## Prrc2a (Protein PRRC2A), Rattus norvegicus

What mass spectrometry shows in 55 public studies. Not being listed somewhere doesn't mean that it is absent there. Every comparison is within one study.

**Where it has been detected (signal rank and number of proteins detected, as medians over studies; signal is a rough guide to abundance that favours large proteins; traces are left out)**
  heart primordium: rank 730 of 7200 (1 study)
  primitive heart tube: rank 840 of 7100 (1 study)
  cardiomyocytes: rank 750 of 5500 (1 study)
  INS-1 cells: rank 870 of 5000 (1 study)
  lateral septum: rank 830 of 3800 (1 study)
  cultured neuronal cells: rank 1200 of 6300 (1 study)
  INS-1 832/13 cells: rank 1000 of 3200 (1 study)
  R28 cells: rank 1200 of 4200 (1 study)
  neurointermediate lobe of pituitary: rank 1800 of 7400 (2 studies, 1400 to 2200)
  spermatids: rank 1500 of 4200 (1 study)
  spermatocytes: rank 1500 of 4300 (1 study)
  heart: rank 1900 of 6400 (3 studies, 750 to 2500)
  INS-1E cells: rank 2200 of 6300 (2 studies, 1600 to 2700)
  frontal cortex: rank 2200 of 5800 (2 studies, 2100 to 2200)
  atrial cardiomyocytes: rank 1900 of 4400 (1 study)
  astrocytes: rank 1700 of 3700 (1 study)
  NR8383 cells: rank 1800 of 3600 (2 studies, 750 to 2900)
  prostate: rank 2000 of 3900 (1 study)
  spinal cord: rank 2500 of 6000 (2 studies, 2100 to 2800)
  Sertoli cells: rank 2200 of 4400 (1 study)
  testis: rank 1800 of 3000 (4 studies, 1500 to 2100)
  bone marrow mesenchymal stromal cells: rank 2900 of 7300 (1 study)
  spleen: rank 1700 of 2600 (1 study)
  cerebral cortex: rank 2200 of 3900 (1 study)
  cerebellum molecular layer: rank 2500 of 5100 (1 study)
  hippocampus: rank 2700 of 5600 (5 studies, 1400 to 4400)
  submandibular gland: rank 2500 of 4700 (1 study)
  medial amygdala: rank 2500 of 4500 (1 study)
  PC12 cells: rank 2300 of 3700 (2 studies, 2200 to 2400)
  lung: rank 3300 of 7600 (2 studies, 2700 to 3900)
  nucleus accumbens: rank 2900 of 5900 (2 studies)
  RCS cells: rank 2200 of 3400 (1 study)
  cerebellar white matter: rank 2700 of 4900 (1 study)
  cortical neurons: rank 2700 of 4700 (1 study)
  oligodendrocyte precursor cells: rank 2400 of 3400 (1 study)
  right atrium: rank 3000 of 5700 (1 study)
  left atrium: rank 3200 of 5600 (1 study)
  liver: rank 2900 of 4600 (3 studies, 1300 to 3500)
  brain: rank 3300 of 5700 (2 studies, 2200 to 4400)
  medial prefrontal cortex: rank 3000 of 4500 (1 study)
  left ventricle: rank 3300 of 5400 (1 study)
  trigeminal ganglion: rank 3200 of 4800 (1 study)
  right ventricle: rank 3400 of 5300 (1 study)
  kidney: rank 4100 of 7300 (3 studies, 3200 to 4300)
  glomerulus: rank 4100 of 6200 (1 study)

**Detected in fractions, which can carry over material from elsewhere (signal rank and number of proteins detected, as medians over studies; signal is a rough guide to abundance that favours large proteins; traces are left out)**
  L6 myoblasts, membranes: rank 250 of 6200 (1 study)
  INS-1E cells, membranes: rank 1400 of 9300 (1 study)
  liver, microsomes: rank 1300 of 5400 (1 study)
  INS-1E cells, nucleus: rank 2500 of 9300 (1 study)

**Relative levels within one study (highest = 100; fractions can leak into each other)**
  testis 100, skeletal muscle 49, lung 42, kidney 32
  fractions of INS-1E cells: membranes 100, nucleus 48, whole 42, cytoplasm 25

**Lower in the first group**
  3 days of differentiation vs undifferentiated myoblasts [membrane-enriched fraction of rat L6 myoblast cell line differentiated into myotubes]: 1.5-fold (n=3)
  7-day myotubes vs undifferentiated myoblasts [membrane-enriched fraction of rat L6 myoblast cell line differentiated into myotubes]: 1.7-fold (n=3)

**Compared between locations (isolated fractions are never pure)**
  cytoplasm vs total lysate [Rattus norvegicus INS-1E cells]: 2.2-fold lower (n=3)
  membrane fraction vs total lysate [Rattus norvegicus INS-1E cells]: 1.9-fold higher (n=3)
  leg muscle vs kidney [Rattus norvegicus]: 1.7-fold higher (n=4)
  testis vs kidney [Rattus norvegicus]: 3.2-fold higher (n=4)

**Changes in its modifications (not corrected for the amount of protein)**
  S1007 phosphorylation (Q6MG48): hyperosmotic stress vs untreated [differentiated rat L6 myotubes]: 1.8-fold lower (n=3)
  S1095 phosphorylation (Q6MG48): hyperosmotic stress vs untreated [differentiated rat L6 myotubes]: 3.9-fold lower (n=3)
  S1123 phosphorylation (Q6MG48): hyperosmotic stress vs untreated [differentiated rat L6 myotubes]: 2.9-fold lower (n=3)
  S1761 phosphorylation (Q6MG48): DNP vs untreated [differentiated rat L6 myotubes]: 2.6-fold higher (n=4)
  S1761 phosphorylation (Q6MG48): aripiprazole vs untreated [differentiated rat L6 myotubes]: 2.6-fold higher (n=4)
  S363 phosphorylation (Q6MG48): hyperosmotic stress vs untreated [differentiated rat L6 myotubes]: 1.9-fold lower (n=3)
  S455 phosphorylation (Q6MG48): DNP vs untreated [differentiated rat L6 myotubes]: 4-fold higher (n=4)
  S455 phosphorylation (Q6MG48): hyperosmotic stress vs untreated [differentiated rat L6 myotubes]: 5.8-fold higher (n=3)
  T1090 phosphorylation (Q6MG48): aripiprazole vs untreated [differentiated rat L6 myotubes]: quantified only in aripiprazole (n=4)
  T783 phosphorylation (Q6MG48): DNP vs untreated [differentiated rat L6 myotubes]: 2.7-fold lower (n=4)